**Trypanosoma brucei Tb927.11.9760 hypothetical protein, conserved [Tb927.11.9760:mRNA-p1]**

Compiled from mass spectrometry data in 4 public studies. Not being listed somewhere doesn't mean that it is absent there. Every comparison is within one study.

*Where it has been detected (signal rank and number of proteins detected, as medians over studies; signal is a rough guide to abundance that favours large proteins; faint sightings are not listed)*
- bloodstream form: rank 1200 of 3900 (1 study)
- cultured cells: rank 2300 of 3800 (2 studies, 2100 to 2600)

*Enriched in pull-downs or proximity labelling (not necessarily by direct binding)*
- eYFP-MVP1 pull-down vs untagged parental control, Triton X-100 low salt [anti-GFP pull-downs from procyclic-form Trypanosoma brucei brucei cells]: 2.8-fold (n=3)